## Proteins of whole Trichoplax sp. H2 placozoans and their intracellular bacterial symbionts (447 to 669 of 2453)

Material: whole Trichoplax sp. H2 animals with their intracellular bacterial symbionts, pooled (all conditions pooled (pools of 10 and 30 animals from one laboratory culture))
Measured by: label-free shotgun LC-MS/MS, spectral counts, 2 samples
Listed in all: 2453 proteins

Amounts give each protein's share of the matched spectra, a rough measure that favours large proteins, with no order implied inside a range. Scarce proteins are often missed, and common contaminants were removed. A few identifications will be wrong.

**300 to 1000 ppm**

| symbol | name |
| --- | --- |
| EIF6 | Eukaryotic translation initiation factor 6 |
| TRIADDRAFT_17540 | SCP domain-containing protein |
| TRIADDRAFT_1842 | Glycosyl hydrolase family 13 catalytic domain-containing protein |
| TRIADDRAFT_19184 | Uncharacterized protein |
| TRIADDRAFT_19473 | 3-ketoacyl-CoA thiolase, mitochondrial |
| TRIADDRAFT_19851 | Short/branched chain specific acyl-CoA dehydrogenase, mitochondrial |
| TRIADDRAFT_20144 | Glycogen [starch] synthase |
| TRIADDRAFT_20253 | Isochorismatase-like domain-containing protein |
| TRIADDRAFT_20283 | Luciferin 4-monooxygenase |
| TRIADDRAFT_20587 | Choline/carnitine acyltransferase domain-containing protein |
| TRIADDRAFT_20615 | Surfeit locus protein 4 |
| TRIADDRAFT_21588 | Proteasome subunit beta |
| TRIADDRAFT_21712 | EF-hand domain-containing protein |
| TRIADDRAFT_21978 | J domain-containing protein |
| TRIADDRAFT_22026 | Endophilin-A |
| TRIADDRAFT_22168 | Vesicle-fusing ATPase |
| TRIADDRAFT_22587 | Peptidase M3A/M3B catalytic domain-containing protein |
| TRIADDRAFT_22755 | Myosin light chain kinase, smooth muscle |
| TRIADDRAFT_22766 | Actin-related protein 3 |
| TRIADDRAFT_23113 | Uncharacterized protein |
| TRIADDRAFT_23547 | F-actin-capping protein subunit alpha |
| TRIADDRAFT_23609 | 6-phosphogluconolactonase |
| TRIADDRAFT_23710 | Dehydrogenase/reductase SDR family member 1 |
| TRIADDRAFT_24087 | Glucose-6-phosphate 1-dehydrogenase |
| TRIADDRAFT_24589 | NADH dehydrogenase [ubiquinone] flavoprotein 2, mitochondrial |
| TRIADDRAFT_24643 | Rab6 |
| TRIADDRAFT_24726 | Serine/threonine-protein phosphatase |
| TRIADDRAFT_25393 | EF-hand domain-containing protein |
| TRIADDRAFT_25588 | serine--tRNA ligase |
| TRIADDRAFT_25786 | Heat shock protein 75 kDa, mitochondrial |
| TRIADDRAFT_25969 | Mitochondrial carnitine/acylcarnitine carrier protein |
| TRIADDRAFT_25994 | Pyridoxal kinase |
| TRIADDRAFT_26362 | Beta'-coat protein |
| TRIADDRAFT_26635 | Adenylosuccinate synthetase |
| TRIADDRAFT_26813 | Beta-ureidopropionase |
| TRIADDRAFT_28010 | EF-hand domain-containing protein |
| TRIADDRAFT_28308 | G protein-coupled receptor kinase |
| TRIADDRAFT_28388 | K Homology domain-containing protein |
| TRIADDRAFT_28401 | Dihydropteridine reductase |
| TRIADDRAFT_28989 | Retinol dehydrogenase 14 |
| TRIADDRAFT_29280 | NADP-dependent oxidoreductase domain-containing protein |
| TRIADDRAFT_29447 | HP domain-containing protein |
| TRIADDRAFT_29518 | small monomeric GTPase |
| TRIADDRAFT_29779 | Luciferin 4-monooxygenase |
| TRIADDRAFT_30016 | Pyruvate carboxylase |
| TRIADDRAFT_30170 | Serine/threonine-protein phosphatase |
| TRIADDRAFT_30182 | AAA+ ATPase domain-containing protein |
| TRIADDRAFT_30598 | Vacuolar protein sorting-associated protein 35 |
| TRIADDRAFT_30808 | Obg-like ATPase 1 |
| TRIADDRAFT_30838 | small monomeric GTPase |
| TRIADDRAFT_31339 | Fatty acid synthase |
| TRIADDRAFT_31628 | Peroxisomal 2,4-dienoyl-CoA reductase [(3E)-enoyl-CoA-producing] |
| TRIADDRAFT_31655 | Enoyl-CoA delta isomerase 1, mitochondrial |
| TRIADDRAFT_31807 | Choline/carnitine acyltransferase domain-containing protein |
| TRIADDRAFT_32264 | Uncharacterized protein |
| TRIADDRAFT_32385 | Peptidase M14 domain-containing protein |
| TRIADDRAFT_33631 | Uncharacterized protein |
| TRIADDRAFT_33765 | Caffeoyl-CoA O-methyltransferase |
| TRIADDRAFT_35406 | Ubiquitin-like domain-containing protein |
| TRIADDRAFT_35611 | Protein transport protein Sec61 subunit beta |
| TRIADDRAFT_35714 | Ribosomal protein L37a |
| TRIADDRAFT_35818 | b(0,+)-type amino acid transporter 1 |
| TRIADDRAFT_36227 | V-type proton ATPase subunit H |
| TRIADDRAFT_36434 | Coronin |
| TRIADDRAFT_36550 | Elongation factor 1-beta |
| TRIADDRAFT_36902 | Counting factor associated protein D |
| TRIADDRAFT_36957 | 26S proteasome non-ATPase regulatory subunit 2 |
| TRIADDRAFT_37007 | Large ribosomal subunit protein uL22 |
| TRIADDRAFT_37059 | Cytosol aminopeptidase domain-containing protein |
| TRIADDRAFT_37088 | Cytochrome b5 |
| TRIADDRAFT_37096 | Neutral alpha-glucosidase AB |
| TRIADDRAFT_37138 | 40S ribosomal protein S26 |
| TRIADDRAFT_37155 | MD-2-related lipid-recognition domain-containing protein |
| TRIADDRAFT_37267 | V-type proton ATPase subunit F |
| TRIADDRAFT_37304 | Ras-GAP domain-containing protein |
| TRIADDRAFT_37364 | Peptidyl-prolyl cis-trans isomerase |
| TRIADDRAFT_37385 | Fructose-1,6-bisphosphatase isozyme 2 |
| TRIADDRAFT_37422 | Proline iminopeptidase |
| TRIADDRAFT_37524 | UBC core domain-containing protein |
| TRIADDRAFT_37729 | STI1 domain-containing protein |
| TRIADDRAFT_37737 | protein-synthesizing GTPase |
| TRIADDRAFT_37765 | Nuclear migration protein nudC |
| TRIADDRAFT_37785 | thioredoxin-dependent peroxiredoxin |
| TRIADDRAFT_37893 | 26S proteasome regulatory subunit 7 |
| TRIADDRAFT_38008 | Translation elongation factor EF1B beta/delta subunit guanine nucleotide exchange domain-containing protein |
| TRIADDRAFT_38063 | GOLD domain-containing protein |
| TRIADDRAFT_38115 | Small ribosomal subunit protein uS17 |
| TRIADDRAFT_38143 | Band 7 domain-containing protein |
| TRIADDRAFT_38177 | Proteasome subunit alpha type |
| TRIADDRAFT_38183 | Cytochrome b5 |
| TRIADDRAFT_38462 | Tetraspanin |
| TRIADDRAFT_38520 | Succinate dehydrogenase [ubiquinone] flavoprotein subunit, mitochondrial |
| TRIADDRAFT_49601 | Phosphoserine phosphatase |
| TRIADDRAFT_49708 | type I protein arginine methyltransferase |
| TRIADDRAFT_49865 | Ras-related protein Rab-14 |
| TRIADDRAFT_50073 | acetyl-CoA C-acyltransferase |
| TRIADDRAFT_50208 | Lysine--tRNA ligase |
| TRIADDRAFT_50249 | AAA+ ATPase domain-containing protein |
| TRIADDRAFT_50402 | Phenylalanine--tRNA ligase beta subunit |
| TRIADDRAFT_50473 | Eukaryotic translation initiation factor 3 subunit E |
| TRIADDRAFT_50581 | Choline/carnitine acyltransferase domain-containing protein |
| TRIADDRAFT_50661 | Mitogen-activated protein kinase |
| TRIADDRAFT_50758 | RuvB-like helicase |
| TRIADDRAFT_50764 | Eukaryotic translation initiation factor 3 subunit I |
| TRIADDRAFT_50865 | threonine--tRNA ligase |
| TRIADDRAFT_50866 | Proteasome subunit alpha type |
| TRIADDRAFT_50898 | 3-hydroxyisobutyrate dehydrogenase, mitochondrial |
| TRIADDRAFT_51158 | Myosin motor domain-containing protein |
| TRIADDRAFT_51271 | TOG domain-containing protein |
| TRIADDRAFT_51319 | Eukaryotic translation initiation factor 3 subunit F |
| TRIADDRAFT_51428 | Lysosome-associated membrane glycoprotein 1 |
| TRIADDRAFT_51503 | Eukaryotic translation initiation factor 4H |
| TRIADDRAFT_51962 | BIG2 domain-containing protein |
| TRIADDRAFT_52086 | von Willebrand factor A domain-containing protein 8 |
| TRIADDRAFT_52234 | UDP-glucose:glycoprotein glucosyltransferase 1 |
| TRIADDRAFT_52400 | LEM-like domain-containing protein |
| TRIADDRAFT_52564 | NADH dehydrogenase [ubiquinone] iron-sulfur protein 3, mitochondrial |
| TRIADDRAFT_52723 | Arginase |
| TRIADDRAFT_52968 | Phosphomannomutase |
| TRIADDRAFT_53171 | U6 snRNA-associated Sm-like protein LSm2 |
| TRIADDRAFT_53484 | dynamin GTPase |
| TRIADDRAFT_53531 | Uncharacterized protein |
| TRIADDRAFT_53552 | Leucine zipper transcription factor-like protein 1 |
| TRIADDRAFT_53561 | Cubilin |
| TRIADDRAFT_54013 | Citrate transport protein |
| TRIADDRAFT_54034 | Splicing factor 3B subunit 1 |
| TRIADDRAFT_54088 | SAP domain-containing protein |
| TRIADDRAFT_54185 | Importin N-terminal domain-containing protein |
| TRIADDRAFT_54469 | Peptidyl-prolyl cis-trans isomerase |
| TRIADDRAFT_54615 | Isocitrate dehydrogenase |
| TRIADDRAFT_54943 | Doublecortin domain-containing protein |
| TRIADDRAFT_54985 | ABC transporter domain-containing protein |
| TRIADDRAFT_55172 | Uncharacterized protein |
| TRIADDRAFT_55173 | Uncharacterized protein |
| TRIADDRAFT_55337 | Coatomer subunit gamma |
| TRIADDRAFT_55789 | SAP domain-containing protein |
| TRIADDRAFT_55815 | 15-hydroxyprostaglandin dehydrogenase |
| TRIADDRAFT_55897 | SH3 domain-containing protein |
| TRIADDRAFT_55979 | Ig-like domain-containing protein |
| TRIADDRAFT_56011 | Calsequestrin |
| TRIADDRAFT_56049 | Protein kinase domain-containing protein |
| TRIADDRAFT_56139 | Methyltransferase domain-containing protein |
| TRIADDRAFT_56142 | Methyltransferase domain-containing protein |
| TRIADDRAFT_56202 | Luciferin 4-monooxygenase |
| TRIADDRAFT_56240 | Luciferin 4-monooxygenase |
| TRIADDRAFT_56357 | Electron transfer flavoprotein-ubiquinone oxidoreductase |
| TRIADDRAFT_56415 | Ran-GTPase activating protein 1 C-terminal domain-containing protein |
| TRIADDRAFT_56467 | Arginine--tRNA ligase, cytoplasmic |
| TRIADDRAFT_56472 | tRNA-binding domain-containing protein |
| TRIADDRAFT_56703 | P-type domain-containing protein |
| TRIADDRAFT_56787 | RNA-binding protein 15B |
| TRIADDRAFT_57054 | Methyltransferase type 11 domain-containing protein |
| TRIADDRAFT_57104 | PX domain-containing protein |
| TRIADDRAFT_57149 | Small nuclear ribonucleoprotein Sm D2 |
| TRIADDRAFT_57635 | Agrin |
| TRIADDRAFT_57750 | Translocon-associated protein subunit gamma |
| TRIADDRAFT_58050 | UV excision repair protein RAD23 |
| TRIADDRAFT_58555 | Aminotransferase class I/classII large domain-containing protein |
| TRIADDRAFT_58711 | Uncharacterized protein |
| TRIADDRAFT_59085 | Lipocalin/cytosolic fatty-acid binding domain-containing protein |
| TRIADDRAFT_59099 | Pre-mRNA-processing-splicing factor 8 |
| TRIADDRAFT_59204 | glutathione transferase |
| TRIADDRAFT_59577 | CARD domain-containing protein |
| TRIADDRAFT_59787 | PCI domain-containing protein |
| TRIADDRAFT_60772 | Sodium/potassium-transporting ATPase subunit beta |
| TRIADDRAFT_60795 | Mitochondrial proton/calcium exchanger protein |
| TRIADDRAFT_60851 | Enoyl-CoA delta isomerase 1, mitochondrial |
| TRIADDRAFT_60963 | acetyl-CoA C-acetyltransferase |
| TRIADDRAFT_61268 | Dihydrolipoyllysine-residue succinyltransferase component of 2-oxoglutarate dehydrogenase complex, mitochondrial |
| TRIADDRAFT_61335 | Methyltransferase domain-containing protein |
| TRIADDRAFT_61380 | Calponin-homology (CH) domain-containing protein |
| TRIADDRAFT_61619 | N-acetyltransferase domain-containing protein |
| TRIADDRAFT_61890 | B30.2/SPRY domain-containing protein |
| TRIADDRAFT_61957 | Coatomer subunit delta |
| TRIADDRAFT_62171 | Epidermal retinol dehydrogenase 2 |
| TRIADDRAFT_62347 | Caprin-1 dimerization domain-containing protein |
| TRIADDRAFT_62351 | Apoptosis inhibitor 5 |
| TRIADDRAFT_62544 | Mammalian ependymin-related protein 1 |
| TRIADDRAFT_62630 | Uncharacterized protein |
| TRIADDRAFT_63082 | Small ribosomal subunit protein uS12 |
| TRIADDRAFT_63098 | 60S ribosomal protein L27 |
| TRIADDRAFT_63108 | Large ribosomal subunit protein eL34 |
| TRIADDRAFT_63137 | Large ribosomal subunit protein eL31 |
| TRIADDRAFT_63166 | Lysozyme g |
| TRIADDRAFT_63169 | NADPH--cytochrome P450 reductase |
| TRIADDRAFT_63181 | AAA+ ATPase domain-containing protein |
| TRIADDRAFT_63191 | small monomeric GTPase |
| TRIADDRAFT_63196 | Aspartate aminotransferase, mitochondrial |
| TRIADDRAFT_63276 | GMP reductase |
| TRIADDRAFT_63279 | Uncharacterized protein |
| TRIADDRAFT_63283 | Saccharopine dehydrogenase NADP binding domain-containing protein |
| TRIADDRAFT_63310 | peptidylprolyl isomerase |
| TRIADDRAFT_63380 | Serine/threonine-protein phosphatase |
| TRIADDRAFT_63385 | Enoyl reductase (ER) domain-containing protein |
| TRIADDRAFT_63412 | Large ribosomal subunit protein uL6 |
| TRIADDRAFT_63490 | Synaptosomal-associated protein |
| TRIADDRAFT_63495 | dihydropyrimidinase |
| TRIADDRAFT_63627 | Microsomal glutathione S-transferase 1 |
| TRIADDRAFT_63688 | W2 domain-containing protein |
| TRIADDRAFT_63808 | Translocon Sec61/SecY plug domain-containing protein |
| TRIADDRAFT_63816 | glutathione transferase |
| TRIADDRAFT_63817 | glutathione transferase |
| TRIADDRAFT_63876 | RRM domain-containing protein |
| TRIADDRAFT_63880 | Alpha-2-macroglobulin domain-containing protein |
| TRIADDRAFT_63891 | Inorganic pyrophosphatase |
| TRIADDRAFT_63944 | dihydrolipoyl dehydrogenase |
| TRIADDRAFT_63955 | Large ribosomal subunit protein eL24 |
| TRIADDRAFT_63996 | Uncharacterized protein |
| TRIADDRAFT_64017 | JmjC domain-containing protein |
| TRIADDRAFT_64073 | Uncharacterized protein |
| TRIADDRAFT_64103 | Cupin-like domain-containing protein |
| TRIADDRAFT_64114 | Acyl-coenzyme A oxidase |
| TRIADDRAFT_64122 | Expressed protein |
| TRIADDRAFT_64124 | Cytosol aminopeptidase domain-containing protein |
| TRIADDRAFT_64148 | Copper acquisition factor BIM1-like domain-containing protein |
| TRIADDRAFT_64190 | rRNA 2'-O-methyltransferase fibrillarin |
| TRIADDRAFT_64277 | glycerol-3-phosphate dehydrogenase |
| TRIADDRAFT_64278 | Uncharacterized protein |
| TRIADDRAFT_64341 | 4-hydroxyphenylpyruvate dioxygenase |
| TRIADDRAFT_64351 | DOMON domain-containing protein |
| TRIADDRAFT_64377 | 26S proteasome non-ATPase regulatory subunit 13 |
| TRIADDRAFT_64394 | VWFC domain-containing protein |
| TRIADDRAFT_6846 | RanBD1 domain-containing protein |